== Sus scrofa POGLUT2 Protein O-glucosyltransferase 2 ==

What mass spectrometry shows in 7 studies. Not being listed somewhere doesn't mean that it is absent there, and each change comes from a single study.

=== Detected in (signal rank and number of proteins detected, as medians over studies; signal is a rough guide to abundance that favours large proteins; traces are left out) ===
* lung	#2500 of 6100 (1 study)
* pancreas	#2700 of 6000 (1 study)
* granulosa cells	#2000 of 3100 (1 study)
* pituitary gland	#2900 of 6400 (1 study)
* pancreatic ductal organoids	#3300 of 8300 (1 study)
* anterior pituitary cells	#3100 of 6400 (1 study)
* lung	#2600 of 4600 (1 study)